**mtq-2 – MethylTransferase modifying glutamine (Q) in Caenorhabditis elegans**

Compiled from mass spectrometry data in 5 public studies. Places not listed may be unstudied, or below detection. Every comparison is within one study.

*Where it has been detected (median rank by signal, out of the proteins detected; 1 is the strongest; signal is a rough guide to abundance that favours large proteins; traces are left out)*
* young adult — no. 2900 of 5400 (1 study)
* whole organism — no. 3100 of 5300 (1 study)

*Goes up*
* whole adult Caenorhabditis elegans worms fed E. coli HT115; tif-1A RNAi vs control RNAi at adult day 12: 1.7-fold (n=5)

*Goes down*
* whole L1 larvae of Caenorhabditis elegans (wild type N2); UV-B (60 mJ/cm2, 6 h) vs mock treatment: 1.6-fold (n=5)
* whole adult C. elegans worms; daf-2(e1370) vs wild type, both at day 15 of adulthood: 3.7-fold (n=4)
* 1-day-old adult Caenorhabditis elegans wild-type worms; cisplatin (300 ug/ml, 6 h) vs untreated: 1.4-fold (n=4)